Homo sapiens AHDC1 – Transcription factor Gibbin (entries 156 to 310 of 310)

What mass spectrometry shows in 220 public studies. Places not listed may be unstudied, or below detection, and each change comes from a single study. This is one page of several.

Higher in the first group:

- cPDS vs untreated [human HEK293T cells]: 2.4× (n=5)
- MG132 (from 2 h after infection) vs no MG132, in vaccinia virus infection at 12 h [human HFFF-TERT fibroblasts]: 1.4× (n=3)
- DMAG-17 (3 days) vs untreated [proliferative early-passage human IMR90 lung fibroblasts]: 1.9× (n=3)
- Ngn2-induced neurons (18 days) vs hiPSCs [human hiPSC-derived Ngn2-induced neurons vs human hiPSCs]: 3.9× (n=2)
- day 1 vs day 0 of neuronal differentiation [H9 human embryonic stem cells differentiating into induced neurons by NGN2 induction]: 1.3× (n=2)
- day 2 vs day 0 of neuronal differentiation [H9 human embryonic stem cells differentiating into induced neurons by NGN2 induction]: 1.8× (n=2)
- day 4 vs day 0 of neuronal differentiation [H9 human embryonic stem cells differentiating into induced neurons by NGN2 induction]: 2.3× (n=2)
- day 6 vs day 0 of neuronal differentiation [H9 human embryonic stem cells differentiating into induced neurons by NGN2 induction]: 1.9× (n=2); this study has 3 more such comparisons
- day 7 of neuronal induction vs undifferentiated iPSCs [human iPSC-derived cells carrying doxycycline-inducible NGN2, cultured feeder-free]: 2.1× (n=3)
- passage 0 vs day 17 of differentiation [human induced pluripotent stem cells differentiated into keratinocytes in culture]: 1.7× (n=5)
- day 3 of neuronal differentiation vs undifferentiated iPSCs [human KOLF2.1J iPSCs differentiated into neurons in culture]: 2.5× (n=5)
- day 7 of neuronal differentiation vs undifferentiated iPSCs [human KOLF2.1J iPSCs differentiated into neurons in culture]: 2.8× (n=5)
- day 10 of neuronal differentiation vs undifferentiated iPSCs [human KOLF2.1J iPSCs differentiated into neurons in culture]: 1.8× (n=5)
- chronic BRAF-inhibitor resistant vs parental, both DMSO-treated [human K029A melanoma cells]: 2.5× (n=3)
- day 3 vs day 0 of neuronal induction, 2D culture [human ReNcell neural stem cells differentiated into neurons]: 2× (n=2)
- day 8 vs day 0 of neuronal induction, 2D culture [human ReNcell neural stem cells differentiated into neurons]: 1.8× (n=2)
- CTCF degradation by IAA (24 h) vs untreated [human SEM B-cell acute lymphoblastic leukemia cells carrying an auxin-inducible degron on CTCF]: 1.4× (n=3)
- CTCF degradation by IAA (48 h) vs untreated [human SEM B-cell acute lymphoblastic leukemia cells carrying an auxin-inducible degron on CTCF]: 1.5× (n=3)

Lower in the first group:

- 22Rv1 prostate cancer cells vs benign RWPE-1 cells, both in MEM [human 22Rv1 prostate cancer cells vs human RWPE-1 benign prostate epithelial cells]: 2.6× (n=3)
- SARS-CoV-2 infection (24 h) vs uninfected [human A549-ACE2 cells]: 1.5× (n=2)
- novel reassortant OROV infection vs mock [brain organoids derived from human induced pluripotent stem cells]: quantified only in Mock (n=3)
- covalent PIN1 inhibitor CL41 vs DMSO [cultured human cells]: 1.4× (n=2)
- auxin-induced UPF1 depletion (24 h) vs DMSO [human HCT116 cells with auxin-inducible degron-tagged UPF1]: 1.5× (n=4)
- doxycycline-induced SPG7 E409Q vs uninduced (DMSO) [human HEK cells with inducible His-tagged SPG7]: 1.7× (n=5)
- miR-34a vs negative control siRNA [human HEK293T cells]: 1.3× (n=5)
- cysteine-free medium vs complete medium (24 h) [human HEK293T cells]: 1.7× (n=4)
- vaccinia virus 12 h vs 18 h mock [human HFFF-TERT fibroblasts]: 1.6× (n=3)
- vaccinia virus 18 h vs 18 h mock [human HFFF-TERT fibroblasts]: 1.6× (n=3)
- narciclasine (24 h) vs DMSO [human HMC3 microglial cells]: 1.7× (n=3)
- Inflachromene (5 days) vs untreated [proliferative early-passage human IMR90 lung fibroblasts]: 1.6× (n=3)
- H1N1 (MOI 5, 48 h) vs mock infection [human iPSC-derived (KOLF2.1J) neurons differentiated for 21 days]: 1.7× (n=3)
- H1N1 (MOI 5, 5 days) vs mock infection [human iPSC-derived (KOLF2.1J) neurons differentiated for 21 days]: 2.3× (n=3)
- HSV-1 (MOI 0.1, 5 days) vs mock infection [human iPSC-derived (KOLF2.1J) neurons differentiated for 21 days]: 3.1× (n=3)
- day 4 of differentiation vs day 0 iPSCs [human Ff-I01 iPSCs differentiated into hepatocyte-like cells in 2D culture]: 1.4× (n=2)
- day 17 of differentiation vs day 0 iPSCs [human Ff-I01 iPSCs differentiated into hepatocyte-like cells in 2D culture]: 2× (n=2)
- day 21 of differentiation vs day 0 iPSCs [human Ff-I01 iPSCs differentiated into hepatocyte-like cells in 2D culture]: 2.3× (n=3)
- erdafitinib-resistant vs parental [human JMSU1 bladder cancer cells]: 1.8× (n=3)
- PUM2 siRNA vs non-targeting siRNA [human KGN granulosa tumor cells]: 1.5× (n=3)
- STARD7 shRNA knockdown vs control shRNA [human MCF7 breast cancer cells]: 1.6× (n=3)
- tamoxifen-resistant (TAMR) cells with 4-hydroxytamoxifen vs parental cells in normal medium [human MCF7 breast cancer cells]: 2× (n=3)
- long-term estrogen deprivation vs parental regular medium [human MCF7 breast cancer cells]: 2.3× (n=3)
- IFNγ (250 U/ml, 48 h) vs untreated [human MD55A3 melanoma cells]: 3.7× (n=2)
- wheldone (1 µM, 24 h) vs DMSO [human OVCAR3 ovarian cancer cells]: 1.8× (n=3)
- RMC-7977 (168 h) vs DMSO [human PANC-1 pancreatic cancer cells]: 1.6× (n=3)
- day 59 duct-like organoids vs day 13 pancreatic progenitors [pancreatic cells differentiated in vitro from human embryonic stem cell line HUES8]: 1.3× (n=3)
- 5 uM brequinar (24 h) vs DMSO [human PaTu-8988T pancreatic cancer cells]: 1.4× (n=3)
- 12 h after enzymatic dissociation vs undissociated monolayer [human induced pluripotent stem cell-derived retinal pigment epithelium monolayers]: 1.3× (n=3)
- rosiglitazone vs DMSO (8 days) [in vitro differentiated human SGBS adipocytes]: 1.8× (n=3)
- 10 µM TBBPA vs DMSO (8 days) [in vitro differentiated human SGBS adipocytes]: quantified only in DMSO 8 days (n=4)
- differentiation for 10 days vs undifferentiated, wild type [human SH-SY5Y neuroblastoma cells]: 1.9× (n=3)
- MZ1-resistant vs parental [human SUM159 breast cancer cells]: quantified only in parental (n=4)
- heat-inactivated MVA (12 h) vs mock-infected (12 h) [PMA-differentiated human THP-1 macrophages]: 1.5× (n=2)

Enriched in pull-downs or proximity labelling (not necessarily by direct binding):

- N-terminal miniTurbo-SOX10 pull-down vs NLS-miniTurbo control [streptavidin pull-downs of biotinylated proteins from human A375 melanoma cells expressing miniTurbo-tagged SOX10 vs streptavidin pull-downs of biotinylated proteins from human A375 melanoma cells expressing nuclear-localized miniTurbo]: quantified only in mT-SOX10 (n=3)
- PU.1-BirA vs NLS-BirA [BirA fusion streptavidin pull-downs from human CTV-1 cells]: 7.4× (n=3)
- PU.1 ΔQ-BirA vs NLS-BirA [BirA fusion streptavidin pull-downs from human CTV-1 cells]: 6.1× (n=3)
- N-terminal BirA-PAX3-FOXO1 proximity labelling vs BirA alone [streptavidin pull-downs of biotinylated proteins from human HEK293T cells]: quantified only in N-BirA PAX3-FOXO1 (n=4)
- C-terminal BirA-PAX3-FOXO1 proximity labelling vs BirA alone [streptavidin pull-downs of biotinylated proteins from human HEK293T cells]: quantified only in C-BirA PAX3-FOXO1 (n=4)
- GFP-TRIB3 pull-down vs GFP alone [anti-GFP pull-downs from human HEK293T cells transiently expressing GFP-fusion proteins]: quantified only in TRIB3 WT (n=3)
- GFP-TRIB3 N-terminal deletion pull-down vs GFP alone [anti-GFP pull-downs from human HEK293T cells transiently expressing GFP-fusion proteins]: quantified only in TRIB3 dN (n=3)
- GFP-TRIB3 C-terminal deletion pull-down vs GFP alone [anti-GFP pull-downs from human HEK293T cells transiently expressing GFP-fusion proteins]: quantified only in TRIB3 dC (n=3)
- ZNF746 miniTurbo pull-down (DMSO) vs NLS-miniTurbo control [streptavidin pull-downs of biotinylated proteins from human HEK293T cells expressing miniTurbo fusions]: quantified only in ZNF746 DMSO (n=3)
- FOXA1-BioID vs GFP-BioID [streptavidin pull-downs of BioID fusions from human LNCaP cells]: quantified only in FOXA1 bait (n=3)
- BirA-TAZ pull-down vs BirA empty [streptavidin BioID pull-downs from human LX-2 hepatic stellate cells]: quantified only in BirA-TAZ (n=3)
- ERα-Flag BAR without doxycycline vs with doxycycline (ERα-Flag silenced) [anti-Flag BAR pull-downs from human MCF7-Tet-Off cells with inducible ERα-Flag]: 8.1× (n=3)
- IRF9-TurboID vs TurboID-GFP, both with IFN-α2 for 120 min [streptavidin pull-downs of biotinylated proteins from human MRC-5/hTERT lung fibroblasts expressing TurboID fusions]: quantified only in IRF9 120 min (n=3)
- C/EBPα p42-BirA vs BirA alone [neutravidin pull-downs of biotinylated proteins from human NB4 cells expressing BirA ligase]: 20× (n=8)
- C/EBPα p30-BirA vs BirA alone [neutravidin pull-downs of biotinylated proteins from human NB4 cells expressing BirA ligase]: 23× (n=4)
- anti-BAF155 pull-down vs rabbit IgG control [co-immunoprecipitations from nuclear fractions of human NCI-H660 cells]: quantified only in BAF155 H660 (n=3)
- FOXA1-BioID vs GFP-BioID [streptavidin pull-downs of BioID fusions from human NCI-H660 cells]: quantified only in FOXA1 bait (n=3)
- FOXA2-BioID vs GFP-BioID [streptavidin pull-downs of BioID fusions from human NCI-H660 cells]: quantified only in FOXA2 bait (n=3)
- EZH2 ProtA-TurboID vs IgG control, after DMSO [human NCI-H69 small cell lung cancer cells]: 3.4× (n=3)
- TurboID-TRIM52 pull-down vs TurboID-EGFP pull-down, both untreated [streptavidin pull-downs of biotinylated proteins from human RKO cells expressing TurboID-TRIM52 vs streptavidin pull-downs of biotinylated proteins from human RKO cells expressing TurboID-EGFP]: quantified only in TRIM52 untreated (n=3)
- HA-NPHP4 wild-type pull-down vs HA-GFP alone [anti-HA pull-downs from human SK-N-BE2 neuroblastoma cells expressing HA-tagged proteins]: quantified only in NPHP4 WT (n=4)
- HA-NPHP4 S862N pull-down vs HA-GFP alone [anti-HA pull-downs from human SK-N-BE2 neuroblastoma cells expressing HA-tagged proteins]: quantified only in NPHP4 S862N (n=4)
- TurboID-PML wild type vs TurboID alone [streptavidin pull-downs from human U2OS cell lines stably expressing TurboID constructs]: quantified only in PML WT (n=3)
- myc-BirA*-TLE1 proximity labelling vs myc-BirA* alone [streptavidin pull-downs from human U2OS cells expressing myc-BirA* constructs]: quantified only in TLE1 bait (n=2)
- myc-BirA*-TLE3 proximity labelling vs myc-BirA* alone [streptavidin pull-downs from human U2OS cells expressing myc-BirA* constructs]: quantified only in TLE3 bait (n=2)
- TurboID-Δ133p53α pull-down vs TurboID alone [streptavidin pull-downs from human U2OS Flp-In T-REx cells expressing TurboID fusions, induced with tetracycline for 24 h]: 2.4× (n=3)
- TurboID-Δ133p53β pull-down vs TurboID alone [streptavidin pull-downs from human U2OS Flp-In T-REx cells expressing TurboID fusions, induced with tetracycline for 24 h]: 2.4× (n=3)
- H3K9me3-targeted ProtA-Turbo vs IgG-targeted control [streptavidin pull-downs after antibody-targeted ProtA-Turbo biotinylation in human U937 cells]: 5× (n=3)
- ZNF436-TurboID pull-down vs GFP control pull-down, both with biotin [streptavidin pull-downs from human embryonic stem cell-derived ventricular cardiomyocytes]: quantified only in ZNF436 bait (n=2)

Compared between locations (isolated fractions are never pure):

- nuclear fraction vs cytoplasmic fraction [Homo sapiens HEK293F cells]: quantified only in nucleus input (n=4)
- neurites vs somata, wild-type ZNF804A [Homo sapiens iPSC-derived cortical neurons]: 2.9× lower (n=5)
- nucleus vs whole cell input [human neural stem cells]: 2.8× higher (n=4)
- nucleus vs cytosol [human neural stem cells]: 4× higher (n=4)

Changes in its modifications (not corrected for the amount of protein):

- K1418 acetylation (Q5TGY3): HDAC2 knockout with catalytically inactive HDAC2 vs wild type [human HAP1 cells]: 1.7× higher (n=3)
- K1418 acetylation (Q5TGY3): HDAC3 knockout with catalytically inactive HDAC3 vs wild type [human HAP1 cells]: 2.1× higher (n=3)
- S1064 phosphorylation (Q5TGY3): MRTX1257 (24 h) vs DMSO [human NCI-H358 lung cancer cells]: 1.4× higher (n=4)
- S1064 phosphorylation (Q5TGY3): vvDD-IL2 vaccinia virus infection vs mock [human PANC-1 pancreatic carcinoma cells]: 1.7× lower (n=4)
- S1064 phosphorylation (Q5TGY3): okadaic acid vs untreated [human retinal pigment epithelial cells]: 1.4× lower (n=3)
- S1064 phosphorylation (Q5TGY3): 1 day vs 0 min of differentiation [human pluripotent stem cells differentiating into cerebral organoids]: 1.3× higher (n=4)
- S1064 phosphorylation (Q5TGY3): 4 days vs 0 min of differentiation [human pluripotent stem cells differentiating into cerebral organoids]: 1.7× higher (n=4)
- S1064 phosphorylation (Q5TGY3): 8 days vs 0 min of differentiation [human pluripotent stem cells differentiating into cerebral organoids]: 1.6× higher (n=4)
- S1095 phosphorylation (Q5TGY3): 10% serum (10 min) vs untreated [human ML-1 cells]: 3× lower (n=4)
- S1095 phosphorylation (Q5TGY3): kinase-dead DYRK1A(K188R)-SFB vs wild-type DYRK1A-SFB overexpression [human RPE-1 retinal pigment epithelial cells]: 1.5× higher (n=4)
- S1187 phosphorylation (Q5TGY3): 30 min anti-IgM stimulation vs unstimulated, both with DMSO solvent [human BL-2 Burkitt lymphoma cells]: 1.7× lower (n=2)
- S1187 phosphorylation (Q5TGY3): 10% serum (10 min) vs untreated [human ML-1 cells]: 3× higher (n=4)
- S1324 phosphorylation (Q5TGY3): 10% serum (10 min) vs untreated [human ML-1 cells]: 9.1× higher (n=4)
- S1399 phosphorylation (Q5TGY3): MRTX1257 (24 h) vs DMSO [human NCI-H358 lung cancer cells]: 1.8× higher (n=4)
- S1399 phosphorylation (Q5TGY3): activation for 15 min vs unstimulated [human Jurkat T cells]: 3× higher (n=3)
- S1399 phosphorylation (Q5TGY3): activation for 6 h vs unstimulated [human Jurkat T cells]: 2× higher (n=3)
- S1399 phosphorylation (Q5TGY3): activation for 18 h vs unstimulated [human Jurkat T cells]: 2.3× higher (n=3)
- S1399 phosphorylation (Q5TGY3): 10% serum (10 min) vs untreated [human ML-1 cells]: 1.6× higher (n=4)
- S1399 phosphorylation (Q5TGY3): kinase-dead DYRK1A(K188R)-SFB vs wild-type DYRK1A-SFB overexpression [human RPE-1 retinal pigment epithelial cells]: 1.5× lower (n=4)
- S1399 and/or S1403 phosphorylation (Q5TGY3): cisplatin for 24 h vs untreated, V5-CT45 cells [human OVCAR5 ovarian cancer cells]: 1.6× higher (n=4)
- S1403 phosphorylation (Q5TGY3): activation for 15 min vs unstimulated [human Jurkat T cells]: 1.8× higher (n=3)
- S1403 phosphorylation (Q5TGY3): DYRK1B-SFB overexpression (doxycycline, 36 h) vs DYRK1B control line [human RPE1 epithelial cells]: 1.4× higher (n=2)
- S1403 phosphorylation (Q5TGY3): DYRK1A(WT)-SFB overexpression vs parental [human RPE-1 retinal pigment epithelial cells]: 1.9× higher (n=4)
- S1403 phosphorylation (Q5TGY3): kinase-dead DYRK1A(K188R)-SFB vs wild-type DYRK1A-SFB overexpression [human RPE-1 retinal pigment epithelial cells]: 1.8× lower (n=4)
- S1472 phosphorylation (Q5TGY3): 10% serum (10 min) vs untreated [human BT-474 cells]: 7.4× lower (n=4)
- S1476 phosphorylation (Q5TGY3): 10% serum (10 min) vs untreated [human ML-1 cells]: 2.6× lower (n=4)
- S1476 phosphorylation (Q5TGY3): okadaic acid vs untreated [human retinal pigment epithelial cells]: 1.7× lower (n=3)
- S1476 phosphorylation (Q5TGY3): DYRK1A(WT)-SFB overexpression vs parental [human RPE-1 retinal pigment epithelial cells]: 1.9× higher (n=4)
- S1476 phosphorylation (Q5TGY3): kinase-dead DYRK1A(K188R)-SFB vs wild-type DYRK1A-SFB overexpression [human RPE-1 retinal pigment epithelial cells]: 1.4× lower (n=4)
- S1507 phosphorylation (Q5TGY3): 30 min anti-IgM stimulation vs unstimulated, both with DMSO solvent [human BL-2 Burkitt lymphoma cells]: 1.5× higher (n=2)
- S1507 phosphorylation (Q5TGY3): 10% serum (10 min) vs untreated [human cardiac myocytes (HCM) in culture]: 3.3× lower (n=4)
- S1507 phosphorylation (Q5TGY3): MRTX1257 (24 h) vs DMSO [human NCI-H358 lung cancer cells]: 1.5× higher (n=4)
- S1507 phosphorylation (Q5TGY3): MRTX1257 (72 h) vs DMSO [human NCI-H358 lung cancer cells]: 1.4× higher (n=4)
- S1507 phosphorylation (Q5TGY3): 10% serum (10 min) vs untreated [human ML-1 cells]: 1.6× lower (n=4)
- S1507 phosphorylation (Q5TGY3): cisplatin for 24 h vs untreated, V5 control cells [human OVCAR5 ovarian cancer cells]: 1.9× higher (n=4)
- S1507 phosphorylation (Q5TGY3): cisplatin for 24 h vs untreated, V5-CT45 cells [human OVCAR5 ovarian cancer cells]: 1.7× higher (n=4)
- S1549 phosphorylation (Q5TGY3): MRTX1257 (24 h) vs DMSO [human NCI-H358 lung cancer cells]: 1.4× higher (n=4)
- S18 phosphorylation (Q5TGY3): 10% serum (10 min) vs untreated [human cardiac myocytes (HCM) in culture]: 5.5× higher (n=4)
- S18 phosphorylation (Q5TGY3): 10% serum (10 min) vs untreated [human ML-1 cells]: 10× higher (n=4)
- S46 phosphorylation (Q5TGY3): 10% serum (10 min) vs untreated [human ML-1 cells]: 1.6× lower (n=4)
- S503 phosphorylation (Q5TGY3): DYRK1B-SFB overexpression (doxycycline, 36 h) vs DYRK1B control line [human RPE1 epithelial cells]: 1.8× higher (n=2)
- S596 phosphorylation (Q5TGY3): cisplatin for 24 h vs untreated, V5-CT45 cells [human OVCAR5 ovarian cancer cells]: 1.5× lower (n=4)
- S596 phosphorylation (Q5TGY3): 1 day vs 0 min of differentiation [human pluripotent stem cells differentiating into cerebral organoids]: 1.3× higher (n=4)
- S596 phosphorylation (Q5TGY3): 4 days vs 0 min of differentiation [human pluripotent stem cells differentiating into cerebral organoids]: 1.6× higher (n=4)
- S633 phosphorylation (Q5TGY3): vvDD-IL2 vaccinia virus infection vs mock [human PANC-1 pancreatic carcinoma cells]: 1.6× lower (n=4)
- S846 phosphorylation (Q5TGY3): 10 µM ALGERNON (72 h) vs untreated [human U251 glioblastoma cells]: 2.3× lower (n=4)
- S846 and/or S849 phosphorylation (Q5TGY3): CT45 siRNA vs control siRNA, untreated [human 59M ovarian cancer cells]: 1.9× lower (n=4)
- S846 and/or S849 phosphorylation (Q5TGY3): CT45 siRNA vs control siRNA, carboplatin [human 59M ovarian cancer cells]: 1.8× lower (n=4)
- S846 and/or S849 phosphorylation (Q5TGY3): cisplatin for 24 h vs untreated, V5 control cells [human OVCAR5 ovarian cancer cells]: 2.3× higher (n=4)
- S846 and/or S849 phosphorylation (Q5TGY3): cisplatin for 24 h vs untreated, V5-CT45 cells [human OVCAR5 ovarian cancer cells]: 2.9× higher (n=4)
- S896 phosphorylation (Q5TGY3): cisplatin for 24 h vs untreated, V5-CT45 cells [human OVCAR5 ovarian cancer cells]: 2× lower (n=4)
- S896 phosphorylation (Q5TGY3): 4 days vs 0 min of differentiation [human pluripotent stem cells differentiating into cerebral organoids]: 1.3× higher (n=4)
- T1062 phosphorylation (Q5TGY3): DYRK1B-SFB overexpression (doxycycline, 36 h) vs DYRK1B control line [human RPE1 epithelial cells]: 1.4× higher (n=2)
- T1401 phosphorylation (Q5TGY3): kinase-dead DYRK1A(K188R)-SFB vs wild-type DYRK1A-SFB overexpression [human RPE-1 retinal pigment epithelial cells]: 1.6× lower (n=4)
- T1511 phosphorylation (Q5TGY3): 10% serum (10 min) vs untreated [human cardiac myocytes (HCM) in culture]: 2.9× higher (n=4)
- T1511 phosphorylation (Q5TGY3): 10% serum (10 min) vs untreated [human DLD-1 cells]: 2.4× higher (n=4)
- T1511 phosphorylation (Q5TGY3): 10% serum (10 min) vs untreated [human ML-1 cells]: 4.3× higher (n=4)
- T1511 phosphorylation (Q5TGY3): cisplatin for 24 h vs untreated, V5-CT45 cells [human OVCAR5 ovarian cancer cells]: 2× higher (n=4)
- T34 phosphorylation (Q5TGY3): 10% serum (10 min) vs untreated [human cardiac myocytes (HCM) in culture]: 74× higher (n=4)
- T34 phosphorylation (Q5TGY3): 10% serum (10 min) vs untreated [human ML-1 cells]: 170× higher (n=4)
- T41 phosphorylation (Q5TGY3): 10% serum (10 min) vs untreated [human cardiac myocytes (HCM) in culture]: 61× higher (n=4)
- T41 phosphorylation (Q5TGY3): 10% serum (10 min) vs untreated [human ML-1 cells]: 200× higher (n=4)
- T99 phosphorylation (Q5TGY3): MRTX1257 (24 h) vs DMSO [human NCI-H358 lung cancer cells]: 1.5× higher (n=4)
- T99 phosphorylation (Q5TGY3): vvDD-IL2 vaccinia virus infection vs mock [human PANC-1 pancreatic carcinoma cells]: 1.4× lower (n=4)
- T99 phosphorylation (Q5TGY3): copanlisib plus subasumstat (24 h) vs vehicle control (24 h) [human pancreatic ductal adenocarcinoma cells]: 1.6× higher (n=3)
- T99 phosphorylation (Q5TGY3): kinase-dead DYRK1A(K188R)-SFB vs wild-type DYRK1A-SFB overexpression [human RPE-1 retinal pigment epithelial cells]: 1.9× lower (n=4)
- Y382 phosphorylation (Q5TGY3): 8 days vs 0 min of differentiation [human pluripotent stem cells differentiating into cerebral organoids]: 2.5× lower (n=4)
- Y871 phosphorylation (Q5TGY3): 10% serum (10 min) vs untreated [human cardiac myocytes (HCM) in culture]: 3.7× higher (n=4)
- Y871 phosphorylation (Q5TGY3): 10% serum (10 min) vs untreated [human HaCaT cells]: 18× higher (n=4)
- Y967 phosphorylation (Q5TGY3): 10% serum (10 min) vs untreated [human HepG2 cells]: 9.5× higher (n=4)